Sus scrofa UROD (Uroporphyrinogen decarboxylase) [F1S365]

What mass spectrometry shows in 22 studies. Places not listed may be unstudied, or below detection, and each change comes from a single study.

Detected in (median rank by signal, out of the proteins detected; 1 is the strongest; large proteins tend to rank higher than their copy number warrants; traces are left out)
sperm | #690 of 1800 (1 study)
fermented sausage (Sus scrofa with Lactococcus lactis) | #810 of 1900 (1 study)
liver | #1300 of 3700 (2 studies)
heart | #1000 of 2400 (1 study)
pancreas | #1800 of 6500 (2 studies, 1500 to 2000)
cerebral cortex | #1600 of 4600 (1 study)
peripheral blood mononuclear cells | #1300 of 2800 (1 study)
artery | #1200 of 2100 (1 study)
stomach pylorus | #1500 of 3000 (1 study)
distal colon | #1600 of 3200 (1 study)
lung lower lobe | #1700 of 3200 (1 study)
skeletal muscle | #1600 of 3000 (1 study)
caudate nucleus | #2200 of 5100 (1 study)
lung | #2100 of 4200 (2 studies, 1500 to 2600)
lung upper lobe | #1700 of 2900 (1 study)
left ventricle | #2300 of 5000 (1 study)
right atrium | #2400 of 5200 (1 study)
right ventricle | #2300 of 5000 (1 study)
granulosa cells | #2300 of 4300 (1 study)
left atrium | #2600 of 5200 (1 study)
endometrium | #2800 of 5100 (1 study)
lung | #2600 of 4600 (1 study)
pancreatic ductal organoids | #3700 of 8300 (1 study)
longissimus dorsi muscle | #2900 of 5100 (1 study)

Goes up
abdominal sepsis with early APRV vs sham laparotomy — blood plasma of female Yorkshire pigs depleted of abundant proteins, 36 h into the experiment — 2.6x (n=4)